N-Acetylneuraminic acid (entries 1 to 162 of 325)

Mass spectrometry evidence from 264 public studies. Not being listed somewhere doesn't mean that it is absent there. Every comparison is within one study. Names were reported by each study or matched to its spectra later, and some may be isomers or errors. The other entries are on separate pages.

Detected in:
  blood plasma (Homo sapiens) — 30 studies
  liver (Mus musculus) — 16 studies
  blood serum (Homo sapiens) — 13 studies
  blood serum (Mus musculus) — 13 studies
  urine (Homo sapiens) — 10 studies
  blood plasma (Mus musculus) — 10 studies
  heart (Mus musculus) — 8 studies
  feces (Homo sapiens) — 7 studies
  lung (Mus musculus) — 7 studies
  cecal contents (Mus musculus) — 6 studies
  kidney (Mus musculus) — 5 studies
  saliva (Homo sapiens) — 4 studies
  red blood cells (Homo sapiens) — 4 studies
  feces (Mus musculus) — 4 studies
  hippocampus (Mus musculus) — 4 studies
  spleen (Mus musculus) — 4 studies
  hippocampus (Rattus norvegicus) — 4 studies
  skeletal muscle (Bos taurus) — 3 studies
  liver (Homo sapiens) — 3 studies
  cerebrospinal fluid (Homo sapiens) — 3 studies
  brain (Mus musculus) — 3 studies
  CD8+ T cells (Mus musculus) — 3 studies
  bone marrow-derived macrophages (Mus musculus) — 3 studies
  liver (Rattus norvegicus) — 3 studies
  larva (Danio rerio) — 2 studies
  pancreas (Homo sapiens) — 2 studies
  fibroblasts (Homo sapiens) — 2 studies
  induced neurons (Homo sapiens) — 2 studies
  platelets (Homo sapiens) — 2 studies
  U2OS cells (Homo sapiens) — 2 studies
  A375 cells (Homo sapiens) — 2 studies
  A549 cells (Homo sapiens) — 2 studies
  cerebellum (Homo sapiens) — 2 studies
  HEK293 cells (Homo sapiens) — 2 studies
  placenta (Mus musculus) — 2 studies
  small intestine contents (Mus musculus) — 2 studies
  skeletal muscle (Mus musculus) — 2 studies
  cecum (Mus musculus) — 2 studies
  colon contents (Mus musculus) — 2 studies
  gastrocnemius muscle (Mus musculus) — 2 studies
  heart (Rattus norvegicus) — 2 studies
  brain (Rattus norvegicus) — 2 studies
  right ventricle (Rattus norvegicus) — 2 studies
  blood plasma (Rattus norvegicus) — 2 studies
  feces (microbial community with Homo sapiens) — 2 studies
  eggs (Aedes albopictus) — 1 study
  whole animal (Aphaenogaster picea) — 1 study
  merozoites (Babesia divergens) — 1 study
  uterine fluid (Bos taurus) — 1 study
  biceps femoris muscle (Canis lupus familiaris) — 1 study
  long digital extensor muscle (Canis lupus familiaris) — 1 study
  blood serum (Canis lupus familiaris) — 1 study
  MDCK cells (Canis lupus familiaris) — 1 study
  feces (Canis lupus familiaris) — 1 study
  blood plasma (Capra hircus) — 1 study
  milk (Capra hircus) — 1 study
  whole larva (Danio rerio) — 1 study
  brain (Danio rerio) — 1 study
  eye (Danio rerio) — 1 study
  fin (Danio rerio) — 1 study
  heart (Danio rerio) — 1 study
  intestine (Danio rerio) — 1 study
  liver (Danio rerio) — 1 study
  muscle (Danio rerio) — 1 study
  blood serum (Danio rerio) — 1 study
  RKO cells (Homo sapiens) — 1 study
  cord blood serum (Homo sapiens) — 1 study
  glioblastoma stem cells (Homo sapiens) — 1 study
  AML cell lines (Homo sapiens) — 1 study
  HL-60 cells (Homo sapiens) — 1 study
  keratinocytes (Homo sapiens) — 1 study
  melanoma cells (Homo sapiens) — 1 study
  sputum (Homo sapiens) — 1 study
  BeWo cells (Homo sapiens) — 1 study
  pluripotent stem cells (Homo sapiens) — 1 study
  pancreatic cyst fluid (Homo sapiens) — 1 study
  HT-29 cells (Homo sapiens) — 1 study
  blood serum (Homo sapiens with Plasmodium falciparum) — 1 study
  breast milk (Homo sapiens) — 1 study
  NCI/ADR-RES cells (Homo sapiens) — 1 study
  jejunum lumen (Homo sapiens) — 1 study
  HK-2 cells (Homo sapiens) — 1 study
  786-O cells (Homo sapiens) — 1 study
  786-M1A cells (Homo sapiens) — 1 study
  786-M2A cells (Homo sapiens) — 1 study
  HOG cells (Homo sapiens) — 1 study
  intestinal lumen (Homo sapiens) — 1 study
  stool (Homo sapiens) — 1 study
  neutrophils (Homo sapiens) — 1 study
  fallopian tube epithelial cells (Homo sapiens) — 1 study
  ovarian cancer cells (Homo sapiens) — 1 study
  A549 cells (Homo sapiens with Rickettsia parkeri) — 1 study
  inferior temporal gyrus (Homo sapiens) — 1 study
  ICC21 cells (Homo sapiens) — 1 study
  colorectal cancer cells (Homo sapiens) — 1 study
  esophagus (Homo sapiens) — 1 study
  rectal tumor (Homo sapiens) — 1 study
  xenograft tumor (Homo sapiens with Mus musculus) — 1 study
  cortical organoids (Homo sapiens) — 1 study
  skin-derived cells (Homo sapiens) — 1 study
  MDA-MB-453 cells (Homo sapiens) — 1 study
  lymphoblastoid cells (Homo sapiens) — 1 study
  MDA-MB-231 cells (Homo sapiens) — 1 study
  HEK293T cells (Homo sapiens) — 1 study
  iPSC-derived cardiomyocytes (Homo sapiens) — 1 study
  lung tumor (Homo sapiens) — 1 study
  iPSC-derived microglia (Homo sapiens) — 1 study
  blood (Homo sapiens) — 1 study
  A375-VR cells (Homo sapiens) — 1 study
  red blood cells (Homo sapiens with Babesia divergens) — 1 study
  IMR-90 cells (Homo sapiens) — 1 study
  clear cell renal cell carcinoma (Homo sapiens) — 1 study
  kidney (Homo sapiens) — 1 study
  lymphoblastoid cell lines (Homo sapiens) — 1 study
  neural progenitor cells (Homo sapiens) — 1 study
  iPSC-derived neural progenitor cells (Homo sapiens) — 1 study
  iPSC-derived forebrain neurons (Homo sapiens) — 1 study
  iPSC-derived forebrain excitatory neurons (Homo sapiens) — 1 study
  143B cells (Homo sapiens) — 1 study
  143B cells (Homo sapiens with Saccharomyces cerevisiae) — 1 study
  glioma stem cells (Homo sapiens) — 1 study
  pancreatic islets (Mus musculus) — 1 study
  bone marrow (Mus musculus) — 1 study
  hindbrain (Mus musculus) — 1 study
  induced pluripotent stem cells (Mus musculus) — 1 study
  embryonic stem cells (Mus musculus) — 1 study
  NIH-3T3 cells (Mus musculus) — 1 study
  glioblastoma neurospheres (Mus musculus) — 1 study
  cecal contents (Mus musculus with Clostridioides difficile) — 1 study
  blood (Mus musculus) — 1 study
  kidney cortex (Mus musculus) — 1 study
  soft tissue sarcoma (Mus musculus) — 1 study
  cecal contents (Mus musculus with Bacteroides thetaiotaomicron) — 1 study
  cecal contents (Mus musculus with Clostridium sporogenes) — 1 study
  cecal contents (Mus musculus with Anaerostipes sp.) — 1 study
  cecal contents (Mus musculus with Citrobacter portucalensis) — 1 study
  feces (Mus musculus with Bacteroides thetaiotaomicron) — 1 study
  feces (Mus musculus with Clostridium sporogenes) — 1 study
  blood serum (Mus musculus with Anaerostipes sp.) — 1 study
  blood serum (Mus musculus with Citrobacter portucalensis) — 1 study
  urine (Mus musculus) — 1 study
  urine (Mus musculus with Bacteroides thetaiotaomicron with Collinsella aerofaciens with Eubacterium rectale with Parabacteroides distasonis with Edwardsiella tarda) — 1 study
  urine (Mus musculus with Bacteroides thetaiotaomicron with Collinsella aerofaciens with Eubacterium rectale with Parabacteroides distasonis with Edwardsiella tarda with Clostridium sporogenes) — 1 study
  urine (Mus musculus with Bacteroides thetaiotaomicron) — 1 study
  urine (Mus musculus with Clostridium sporogenes) — 1 study
  urine (Mus musculus with Anaerostipes sp.) — 1 study
  urine (Mus musculus with Citrobacter portucalensis) — 1 study
  feces (Mus musculus with Anaerostipes sp.) — 1 study
  feces (Mus musculus with Citrobacter portucalensis) — 1 study
  blood plasma (Mus musculus with Plasmodium chabaudi) — 1 study
  podocytes (Mus musculus) — 1 study
  hypothalamus (Mus musculus) — 1 study
  medulla (Mus musculus) — 1 study
  midbrain (Mus musculus) — 1 study
  olfactory bulb (Mus musculus) — 1 study
  pons (Mus musculus) — 1 study
  thalamus (Mus musculus) — 1 study
  basal ganglia (Mus musculus) — 1 study
  brown adipose tissue (Mus musculus) — 1 study
  CD4+ T cells (Mus musculus) — 1 study
  peritoneal macrophages (Mus musculus) — 1 study
  red blood cells (Mus musculus) — 1 study